## Vacuolar protein sorting-associated protein 27 (sst4), Schizosaccharomyces pombe

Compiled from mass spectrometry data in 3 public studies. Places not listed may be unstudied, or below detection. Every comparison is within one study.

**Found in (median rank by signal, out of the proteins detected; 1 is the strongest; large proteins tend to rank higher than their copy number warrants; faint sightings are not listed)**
• cultured cells: no. 1700 of 3000 (2 studies, 1300 to 2200)

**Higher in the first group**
• phosphate-free medium for 4 h vs before starvation, in Schizosaccharomyces pombe whole-cell lysates: 1.9×
• phosphate-free medium for 8 h vs before starvation, in Schizosaccharomyces pombe whole-cell lysates: 2.8×
• phosphate-free medium for 12 h vs before starvation, in Schizosaccharomyces pombe whole-cell lysates: 2.9×
• phosphate-free medium for 24 h vs before starvation, in Schizosaccharomyces pombe whole-cell lysates: 2.6×